Q6ZP32 cDNA FLJ26613 fis, clone MPB05565, highly similar to Serine/threonine protein phosphatase 2A, 55 kDa regulatory subunit B, alpha isoform, Homo sapiens

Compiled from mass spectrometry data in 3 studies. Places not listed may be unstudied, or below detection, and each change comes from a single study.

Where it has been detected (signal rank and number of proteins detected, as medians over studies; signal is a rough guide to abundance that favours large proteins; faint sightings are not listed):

  KCNR cells — rank 2200 of 8700 (1 study)
  MAST109 cells — rank 2500 of 8700 (1 study)
  Mast97 cells — rank 2600 of 8700 (1 study)
  blood platelets — rank 1800 of 4100 (1 study)
  LM2 cells — rank 3000 of 7400 (1 study)